# Profilin-2 (pfn-2) in Caenorhabditis elegans

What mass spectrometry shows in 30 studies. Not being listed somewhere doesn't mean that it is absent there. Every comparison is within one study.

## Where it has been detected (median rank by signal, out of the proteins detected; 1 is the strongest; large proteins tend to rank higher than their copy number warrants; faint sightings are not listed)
• whole worm: #100 of 1400 (1 study)
• dauer larva: #270 of 3100 (1 study)
• L4 larva: #440 of 6000 (1 study)
• larva: #510 of 3300 (1 study)
• whole body: #660 of 4900 (10 studies, middle half 610 to 990)
• adult worm: #440 of 2100 (1 study)
• whole organism: #720 of 4100 (6 studies, 110 to 990)
• whole animal: #830 of 4700 (4 studies, 490 to 1700)
• gonad: #670 of 2500 (1 study)
• young adult: #1200 of 5200 (2 studies, 770 to 1600)
• gravid adult: #1100 of 3400 (1 study)
• intestine: #1000 of 2100 (1 study)
• embryo: #1300 of 1900 (1 study)

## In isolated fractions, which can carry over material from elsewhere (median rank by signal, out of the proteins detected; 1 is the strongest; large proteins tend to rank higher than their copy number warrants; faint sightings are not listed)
• whole-animal lysate, soluble fraction: #250 of 4000 (1 study)
• L4 larva, mitochondria: #860 of 5900 (1 study)

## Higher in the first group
• added Sip1 vs no added chaperone — soluble fraction of lysate from non-synchronized hsp-17 deletion Caenorhabditis elegans heated at 37 °C — 1.5x (n=4)
• daf-2(e1370) vs wild type, both at day 15 of adulthood — whole adult C. elegans worms — 1.9x (n=4)

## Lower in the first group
• L3 larvae (exiting dauer) vs dauer larvae — whole daf-2(e1370) mutant Caenorhabditis elegans larvae — 2.6x (n=3)
• day 6 vs day 0, wild type — insoluble protein aggregates from Caenorhabditis elegans — 1.6x (n=3)